**Regulatory protein zeste (BcDNA:SD21514), Drosophila melanogaster**

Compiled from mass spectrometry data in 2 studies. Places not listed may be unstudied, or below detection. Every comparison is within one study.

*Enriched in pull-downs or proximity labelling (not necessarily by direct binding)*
  FLAG-HA-dSetDB1 pull-down vs control pull-down — anti-FLAG pull-downs from nuclear extracts of Drosophila melanogaster early embryos — quantified only in dSetDB1 wild-type (n=3)
  catalytic-dead FLAG-HA-dSetDB1 pull-down vs control pull-down — anti-FLAG pull-downs from nuclear extracts of Drosophila melanogaster early embryos — quantified only in dSetDB1 catalytic dead (n=3)
  Shu-FLAG pull-down vs luciferase-FLAG pull-down — anti-FLAG pull-downs from Drosophila melanogaster OSCs expressing Shu-FLAG vs anti-FLAG pull-downs from Drosophila melanogaster OSCs expressing luciferase-FLAG — quantified only in Shu-FLAG (n=3)